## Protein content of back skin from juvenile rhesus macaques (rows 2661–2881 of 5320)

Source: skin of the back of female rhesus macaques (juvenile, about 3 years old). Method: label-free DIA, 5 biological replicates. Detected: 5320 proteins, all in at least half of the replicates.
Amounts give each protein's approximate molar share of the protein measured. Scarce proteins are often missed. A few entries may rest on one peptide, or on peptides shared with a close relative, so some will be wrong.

| Gene or accession | Accession | Name | Amount (ppm) | Seen in |
| --- | --- | --- | --- | --- |
| NUP37 | F7FLP6 | Nucleoporin Nup37 | 14 | 5/5 |
| A0A1D5Q834 | A0A1D5Q834 |  | 14 | 5/5 |
| EGK_02132 | G7MFQ4 | Translin-associated protein X | 14 | 5/5 |
| EGK_18969 | G7MZE2 | Short-chain dehydrogenase/reductase family 16C member 6 | 14 | 5/5 |
| A0A1D5RCP6 | A0A1D5RCP6 |  | 14 | 5/5 |
| COL8A1 | F7H1M7 | Collagen type VIII alpha 1 chain | 14 | 5/5 |
| A0A1D5QYT5 | A0A1D5QYT5 |  | 14 | 5/5 |
| CTSK | G7MDI3 | Cathepsin K | 14 | 5/5 |
| ATP2B1 | F7E3S4 | Calcium-transporting ATPase | 14 | 5/5 |
| ROCK2 | F6VT97 | Rho-associated protein kinase | 14 | 5/5 |
| FBXO2 | F7BAL8 | F-box protein 2 | 14 | 3/5 |
| EGK_21416 | G8F1R4 | von Willebrand factor A domain-containing protein 1 | 13 | 5/5 |
| EGK_14797 | G7MRR3 | Man1/Src1-like C-terminal domain-containing protein | 13 | 3/5 |
| DUT | H9FQV9 | Deoxyuridine 5'-triphosphate nucleotidohydrolase | 13 | 5/5 |
| A0A1D5Q3M7 | A0A1D5Q3M7 |  | 13 | 5/5 |
| CASQ2 | F7EQW4 | Calsequestrin | 13 | 4/5 |
| A0A1D5Q950 | A0A1D5Q950 |  | 13 | 5/5 |
| A0A1D5Q2J3 | A0A1D5Q2J3 |  | 13 | 3/5 |
| A0A1D5RHC7 | A0A1D5RHC7 |  | 13 | 5/5 |
| RP2 | G7NT32 | Protein XRP2 | 13 | 5/5 |
| DDX46 | F7FFQ7 | Probable ATP-dependent RNA helicase DDX46 | 13 | 5/5 |
| SMC3 | A0A1D5R8F6 | Structural maintenance of chromosomes protein | 13 | 5/5 |
| ARHGAP17 | A0A1D5Q9C2 | Rho GTPase-activating protein 17 | 13 | 5/5 |
| UBA6 | F7GVQ5 | Ubiquitin-like modifier-activating enzyme 6 | 13 | 5/5 |
| F6XLX1 | F6XLX1 |  | 13 | 4/5 |
| SERPINB13 | A0A1D5QF86 | Serpin B13 | 13 | 5/5 |
| CCDC93 | A0A1D5Q7M7 | Coiled-coil domain-containing protein 93 | 13 | 5/5 |
| LOC715687 | A0A1D5Q3B0 | Phosphoserine phosphatase | 13 | 5/5 |
| EGK_11856 | G7MJ71 | Methylcrotonoyl-CoA carboxylase subunit alpha, mitochondrial | 13 | 5/5 |
| A0A1D5R913 | A0A1D5R913 |  | 13 | 5/5 |
| SNAP23 | A0A1D5QYR9 | Synaptosomal-associated protein | 13 | 5/5 |
| MYD88 | A0A1D5QD46 | Myeloid differentiation primary response protein MyD88 | 13 | 5/5 |
| GCLM | F6RLS0 | Glutamate--cysteine ligase regulatory subunit | 13 | 5/5 |
| A0A1D5QRK1 | A0A1D5QRK1 |  | 13 | 5/5 |
| TTC38 | F7GB02 | Tetratricopeptide repeat protein 38 | 13 | 5/5 |
| RHOB | G7N9H0 | Rho-related GTP-binding protein RhoB | 13 | 5/5 |
| SUGT1 | F7FZ92 | Protein SGT1 homolog | 13 | 5/5 |
| MINK1 | A0A1D5Q0J9 | non-specific serine/threonine protein kinase | 13 | 5/5 |
| CBX3 | A0A1D5R706 | Chromobox 3 | 13 | 5/5 |
| APBB1IP | F6U6N7 | Amyloid beta A4 precursor protein-binding family B member 1-interacting protein | 13 | 5/5 |
| CARS2 | A0A1D5QPE8 | Probable cysteine--tRNA ligase, mitochondrial | 13 | 5/5 |
| GOLGA7 | F7FQR1 | Golgin subfamily A member 7 | 13 | 5/5 |
| A0A1D5RJA5 | A0A1D5RJA5 |  | 13 | 5/5 |
| ZNRD2 | F7GZ32 | Sjoegren syndrome/scleroderma autoantigen 1 | 13 | 5/5 |
| EGK_16711 | G7MVG9 | Aminopeptidase | 13 | 5/5 |
| MRPL1 | F6UB30 | Large ribosomal subunit protein uL1m | 13 | 5/5 |
| RNMTL1 | G7NHK1 | RNA methyltransferase-like protein 1 | 13 | 5/5 |
| ABCE1 | F7GPG0 | ATP-binding cassette sub-family E member 1 | 13 | 5/5 |
| ATP4A | F6TGE9 | Sodium/potassium-transporting ATPase subunit alpha | 13 | 3/5 |
| FAF2 | A0A1D5QU10 | FAS-associated factor 2 | 13 | 5/5 |
| SUN1 | F7HLL7 | Sad1 and UNC84 domain containing 1 | 13 | 5/5 |
| A0A1D5RBG8 | A0A1D5RBG8 |  | 13 | 4/5 |
| F7GXY5 | F7GXY5 |  | 13 | 4/5 |
| RWDD4 | A0A1D5QC45 | RWD domain containing 4 | 13 | 5/5 |
| DCLK1 | F7CZB2 | Serine/threonine-protein kinase DCLK1 | 13 | 5/5 |
| SCRN1 | H9EW42 | Secernin-1 isoform a | 13 | 5/5 |
| PSMD3 | F6UFI7 | 26S proteasome non-ATPase regulatory subunit 3 | 13 | 5/5 |
| F7B2W8 | F7B2W8 |  | 13 | 5/5 |
| EGK_13229 | G7MMR4 | Brain-specific antigen PCP-4 | 13 | 4/5 |
| A0A1D5QGW3 | A0A1D5QGW3 |  | 13 | 5/5 |
| EGK_21557 | G8F1Z7 | Ig-like domain-containing protein | 13 | 4/5 |
| COX19 | F7EQM3 | Cytochrome c oxidase assembly protein COX19 | 13 | 5/5 |
| A0A1D5QM68 | A0A1D5QM68 |  | 13 | 5/5 |
| SNX27 | F7CIG2 | Sorting nexin-27 | 13 | 5/5 |
| A0A1D5RCZ0 | A0A1D5RCZ0 |  | 13 | 5/5 |
| STT3B | F6UAJ8 | Dolichyl-diphosphooligosaccharide--protein glycosyltransferase subunit STT3B | 13 | 5/5 |
| F7DT48 | F7DT48 |  | 13 | 4/5 |
| KRT80 | F6QTA3 | Keratin 80 | 13 | 5/5 |
| HPGDS | F6Z1G0 | Hematopoietic prostaglandin D synthase | 13 | 5/5 |
| PAPSS1 | F7GNZ7 | Bifunctional 3'-phosphoadenosine 5'-phosphosulfate synthase 1 | 13 | 5/5 |
| A0A1D5Q1X0 | A0A1D5Q1X0 |  | 13 | 5/5 |
| EGK_19349 | G7N0A1 | Plectin | 13 | 5/5 |
| ACP3 | A0A1D5QQZ0 | acid phosphatase | 13 | 5/5 |
| PHKG1 | F7DUK6 | phosphorylase kinase | 13 | 3/5 |
| DNAJA1 | F7C2X2 | DnaJ homolog subfamily A member 1 | 13 | 5/5 |
| NUDT9 | G7MTD1 | ADP-ribose pyrophosphatase, mitochondrial | 13 | 5/5 |
| A0A1D5R4I9 | A0A1D5R4I9 |  | 13 | 5/5 |
| CBR4 | G7MSA6 | 3-oxoacyl-[acyl-carrier-protein] reductase | 13 | 5/5 |
| A0A1D5QGY4 | A0A1D5QGY4 |  | 13 | 3/5 |
| PTGS1 | A0A1D5Q8P3 | Prostaglandin G/H synthase 1 | 13 | 5/5 |
| HS1BP3 | H9EXH5 | HCLS1-binding protein 3 | 13 | 5/5 |
| A0A1D5RJI4 | A0A1D5RJI4 |  | 13 | 3/5 |
| ACACA | F7H9H7 | Acetyl-CoA carboxylase 1 | 13 | 5/5 |
| C1orf163 | G7MH09 | Cytochrome c oxidase assembly factor 7 | 13 | 4/5 |
| NEMF | F7ARM5 | Ribosome quality control complex subunit NEMF | 13 | 5/5 |
| ARFIP1 | F6X0M2 | ADP ribosylation factor interacting protein 1 | 13 | 5/5 |
| LRRC57 | F7G5L7 | Leucine-rich repeat-containing protein 57 | 13 | 5/5 |
| DCUN1D2 | A0A1D5R0T4 | Defective in cullin neddylation 1 domain containing 2 | 13 | 3/5 |
| NHSL1 | F7H870 | NHS like 1 | 13 | 5/5 |
| TSC22D4 | H9G096 | TSC22 domain family member 4 | 13 | 5/5 |
| HOMER3 | F7FF07 | Homer protein homolog 3 | 13 | 4/5 |
| SRP68 | F7D5D4 | Signal recognition particle subunit SRP68 | 13 | 5/5 |
| STX16 | F6QT47 | Aminopeptidase like 1 | 13 | 5/5 |
| NOC4L | F7HF96 | Nucleolar complex associated 4 homolog | 13 | 3/5 |
| GSPT1 | A0A1D5QHP9 | G1 to S phase transition 1 | 13 | 5/5 |
| CHMP2A | F7HNZ9 | Charged multivesicular body protein 2A | 13 | 4/5 |
| FGF2 | F6SXE2 | Fibroblast growth factor | 13 | 5/5 |
| CLUH | A0A1D5QEG3 | Clustered mitochondria protein homolog | 13 | 5/5 |
| VPS13C | F7D6L4 | Vacuolar protein sorting 13 homolog C | 13 | 5/5 |
| MTX2 | A0A1D5QU50 | Metaxin-2 | 13 | 5/5 |
| ZPR1 | F6WX57 | Zinc finger protein ZPR1 | 13 | 5/5 |
| EGK_13993 | G7MM09 | Immediate early response 3-interacting protein 1 | 13 | 4/5 |
| RAB8B | F6YAL9 | small monomeric GTPase | 13 | 5/5 |
| FBP1 | F6YGC3 | Fructose-1,6-bisphosphatase 1 | 13 | 5/5 |
| A0A1D5R9F9 | A0A1D5R9F9 |  | 13 | 5/5 |
| RAB31 | F6U587 | RAB31, member RAS onco family | 13 | 5/5 |
| ACBD3 | F6QTK2 | Golgi resident protein GCP60 | 13 | 5/5 |
| GAN | F6V530 | Gigaxonin | 13 | 5/5 |
| BCAS2 | H9F9U8 | Pre-mRNA-splicing factor SPF27 | 13 | 5/5 |
| MYO1B | F7AJ56 | Unconventional myosin-Ib | 13 | 5/5 |
| ETFDH | F6TD22 | Electron transfer flavoprotein-ubiquinone oxidoreductase | 13 | 5/5 |
| ACADSB | F6Z097 | Short/branched chain specific acyl-CoA dehydrogenase, mitochondrial | 13 | 5/5 |
| TM9SF2 | G7NJJ2 | Transmembrane 9 superfamily member | 13 | 5/5 |
| F7ALL1 | F7ALL1 |  | 13 | 5/5 |
| ANKRD2 | F7GG93 | Ankyrin repeat domain-containing protein 2 | 13 | 3/5 |
| EGK_12965 | G7NQP0 | AP-1 complex subunit gamma | 13 | 5/5 |
| FABP7 | F6TB55 | Fatty acid binding protein 7 | 13 | 5/5 |
| FNDC3B | F6Z4C0 | Fibronectin type III domain-containing protein 3B | 13 | 3/5 |
| A0A1D5REF1 | A0A1D5REF1 |  | 13 | 5/5 |
| ST14 | A0A1D5Q0D6 | matriptase | 13 | 5/5 |
| A0A1D5RB13 | A0A1D5RB13 |  | 13 | 5/5 |
| A0A1D5QKT2 | A0A1D5QKT2 |  | 13 | 4/5 |
| TIA1 | A0A1D5R335 | TIA1 cytotoxic granule associated RNA binding protein | 13 | 5/5 |
| EMC8 | A0A1D5R636 | ER membrane protein complex subunit 8 | 13 | 4/5 |
| F7GWU2 | F7GWU2 |  | 13 | 5/5 |
| A0A1D5QJ08 | A0A1D5QJ08 |  | 13 | 5/5 |
| HAPLN4 | A0A1D5QQ66 | Hyaluronan and proteoglycan link protein 4 | 13 | 4/5 |
| SEC24D | F7FBH2 | SEC24 homolog D, COPII coat complex component | 13 | 5/5 |
| PGM3 | F7FDZ2 | Phosphoacetylglucosamine mutase | 13 | 5/5 |
| COPG2 | A0A1D5QXL9 | Coatomer subunit gamma | 13 | 5/5 |
| FAM82A2 | H9ZAR0 | Regulator of microtubule dynamics protein 3 | 13 | 5/5 |
| PRPSAP2 | A0A1D5RIC1 | Phosphoribosyl pyrophosphate synthase-associated protein 2 | 13 | 5/5 |
| A0A1D5QEX4 | A0A1D5QEX4 |  | 13 | 5/5 |
| SEC63 | F7FPB6 | Translocation protein SEC63 homolog | 13 | 5/5 |
| DBT | A0A1D5R7T4 | Dihydrolipoamide acetyltransferase component of pyruvate dehydrogenase complex | 13 | 5/5 |
| C8A | F6U5Q9 | Complement C8 alpha chain | 12 | 5/5 |
| PPP2R5D | A0A1D5Q2W9 | Serine/threonine-protein phosphatase 2A 56 kDa regulatory subunit | 12 | 5/5 |
| CAND2 | I0FQ56 | Cullin-associated NEDD8-dissociated protein 2 isoform 1 | 12 | 4/5 |
| NOP2 | A0A1D5Q3S2 | Nucleolar protein 1 | 12 | 5/5 |
| CPT2 | F6SJN6 | Carnitine O-palmitoyltransferase 2, mitochondrial | 12 | 5/5 |
| YOD1 | F6XIA9 | Ubiquitin thioesterase OTU | 12 | 5/5 |
| A0A1D5QS34 | A0A1D5QS34 |  | 12 | 5/5 |
| ANGPTL5 | F7HC40 | Angiopoietin like 5 | 12 | 5/5 |
| ABHD16A | F6QWX1 | Phosphatidylserine lipase ABHD16A | 12 | 5/5 |
| XPNPEP1 | F6UTZ3 | Xaa-Pro aminopeptidase 1 | 12 | 5/5 |
| A0A1D5Q8E6 | A0A1D5Q8E6 |  | 12 | 5/5 |
| KRT23 | F7GFR0 | Keratin 23 | 12 | 5/5 |
| A0A1D5Q6A8 | A0A1D5Q6A8 |  | 12 | 5/5 |
| DHRS1 | F6TF03 | Dehydrogenase/reductase SDR family member 1 | 12 | 5/5 |
| MCEE | A0A1D5Q5W4 | Methylmalonyl-CoA epimerase, mitochondrial | 12 | 5/5 |
| COQ6 | A0A1D5RHW5 | Ubiquinone biosynthesis monooxygenase COQ6, mitochondrial | 12 | 5/5 |
| S100A3 | F6VBN8 | Protein S100-A3 | 12 | 5/5 |
| COPS3 | G7NJ13 | COP9 signalosome complex subunit 3 | 12 | 5/5 |
| TMEM167A | F6UX17 | Protein kish | 12 | 5/5 |
| CGN | A0A1D5QPH0 | Cingulin | 12 | 4/5 |
| EGK_04593 | G7N8F8 | ITPR-interacting domain-containing protein | 12 | 5/5 |
| F6SPM3 | F6SPM3 | 39S ribosomal protein L18, mitochondrial | 12 | 5/5 |
| GRSF1 | F6WRU2 | G-rich sequence factor 1 | 12 | 4/5 |
| DLG1 | F6VPE3 | Disks large homolog 1 | 12 | 5/5 |
| FAM114A1 | F7GKZ3 | Family with sequence similarity 114 member A1 | 12 | 5/5 |
| A0A1D5R074 | A0A1D5R074 |  | 12 | 5/5 |
| BOLA2 | H9F2J9 | BolA-like protein 2 | 12 | 5/5 |
| EGK_17375 | G7MWP6 | Kunitz-type protease inhibitor 1 | 12 | 5/5 |
| PLOD3 | F7E119 | procollagen-lysine 5-dioxygenase | 12 | 4/5 |
| CAAP1 | F6W2I1 | Caspase activity and apoptosis inhibitor 1 | 12 | 3/5 |
| FYN | F6PKK7 | Tyrosine-protein kinase | 12 | 5/5 |
| F7GSM0 | F7GSM0 |  | 12 | 4/5 |
| A0A1D5QG93 | A0A1D5QG93 |  | 12 | 3/5 |
| IL1RAP | F6ZL12 | Interleukin-1 receptor accessory protein | 12 | 5/5 |
| A0A1D5REH6 | A0A1D5REH6 |  | 12 | 5/5 |
| DNM1 | A0A1D5REI1 | dynamin GTPase | 12 | 5/5 |
| A0A1D5R7B1 | A0A1D5R7B1 |  | 12 | 5/5 |
| USP4 | G7MIM7 | Ubiquitin carboxyl-terminal hydrolase | 12 | 5/5 |
| PAPSS2 | F7HUI6 | 3'-phosphoadenosine 5'-phosphosulfate synthase 2 | 12 | 5/5 |
| FEN1 | F7H3Z6 | Flap endonuclease 1 | 12 | 5/5 |
| SMYD5 | F7FKQ3 | Protein-lysine N-trimethyltransferase SMYD5 | 12 | 5/5 |
| AGRN | H9FU64 | Agrin | 12 | 5/5 |
| MAP1S | F7GCT2 | Microtubule-associated protein 1S | 12 | 5/5 |
| A0A1D5Q052 | A0A1D5Q052 |  | 12 | 5/5 |
| STK4 | A0A1D5Q8L4 | Serine/threonine-protein kinase 4 | 12 | 5/5 |
| SPTLC1 | F6VUV6 | Serine palmitoyltransferase 1 | 12 | 5/5 |
| KRT9 | F6UR30 | Keratin 9 | 12 | 5/5 |
| GRPEL1 | F6PNE3 | GrpE protein homolog | 12 | 5/5 |
| LUC7L | G7NQC4 | LUC7 like | 12 | 5/5 |
| EXOC7 | A0A1D5RDL0 | Exocyst complex component 7 | 12 | 5/5 |
| A0A1D5RFA2 | A0A1D5RFA2 |  | 12 | 5/5 |
| AKAP1 | A0A1D5Q5M8 | A-kinase anchor protein 1, mitochondrial | 12 | 5/5 |
| MON2 | A0A1D5Q9D6 | Protein MON2 homolog | 12 | 4/5 |
| A0A1D5QEL7 | A0A1D5QEL7 |  | 12 | 5/5 |
| NGLY1 | F6WC45 | Peptide-N(4)-(N-acetyl-beta-glucosaminyl)asparagine amidase | 12 | 5/5 |
| MRPL45 | H9EXN4 | Large ribosomal subunit protein mL45 | 12 | 5/5 |
| HSPBP1 | F7H7X0 | Hsp70-binding protein 1 | 12 | 5/5 |
| EFEMP2 | F6QSF0 | EGF-containing fibulin-like extracellular matrix protein 2 | 12 | 4/5 |
| AMPD2 | F6VKG7 | AMP deaminase | 12 | 5/5 |
| ERC1 | A0A1D5QGS9 | ELKS/RAB6-interacting/CAST family member 1 | 12 | 5/5 |
| RGS3 | F7EVQ4 | Regulator of G-protein signaling 3 | 12 | 3/5 |
| XPO7 | F6RT93 | Exportin 7 | 12 | 5/5 |
| FLII | A0A1D5RH73 | Protein flightless-1 homolog | 12 | 5/5 |
| A0A1D5R7T5 | A0A1D5R7T5 |  | 12 | 5/5 |
| PPP1R14B | H9FAP1 | Protein phosphatase 1 regulatory subunit 14 | 12 | 5/5 |
| NUP93 | G7NPT2 | Nuclear pore complex protein Nup93 | 12 | 5/5 |
| EGK_20134 | G7N1A7 | Serine protease HTRA1 | 12 | 5/5 |
| PAXX | F7EEU9 | PAXX non-homologous end joining factor | 12 | 5/5 |
| A0A1D5Q851 | A0A1D5Q851 |  | 12 | 5/5 |
| RTCA | F6T8X7 | RNA 3'-terminal phosphate cyclase | 12 | 5/5 |
| ARMC8 | A0A1D5Q324 | Armadillo repeat-containing protein 8 | 12 | 5/5 |
| PTGFRN | F7CQ58 | Prostaglandin F2 receptor negative regulator | 12 | 5/5 |
| F7HS46 | F7HS46 |  | 12 | 5/5 |
| S100A6 | F7DI51 | Protein S100 | 12 | 5/5 |
| DIAPH2 | F7HNB9 | Diaphanous related formin 2 | 12 | 5/5 |
| A0A1D5Q1J7 | A0A1D5Q1J7 |  | 12 | 5/5 |
| PPP1R9A | A0A1D5QXY8 | Protein phosphatase 1 regulatory subunit 9A | 12 | 5/5 |
| A0A1D5QLE7 | A0A1D5QLE7 |  | 12 | 5/5 |
| A0A1D5QFG2 | A0A1D5QFG2 |  | 12 | 5/5 |
| LOC712661 | F7GZC0 | Perilipin | 12 | 5/5 |
| MYH7 | H9FF60 | Myosin-7 | 12 | 3/5 |
| GPALPP1 | F6TXN0 | GPALPP motifs-containing protein 1 | 12 | 4/5 |
| A0A1D5Q547 | A0A1D5Q547 |  | 12 | 5/5 |
| A0A1D5Q5H1 | A0A1D5Q5H1 |  | 12 | 5/5 |
| RMDN1 | A0A1D5RC37 | Regulator of microtubule dynamics protein 1 | 12 | 5/5 |
| ILVBL | F6YYE8 | 2-hydroxyacyl-CoA lyase 2 | 12 | 4/5 |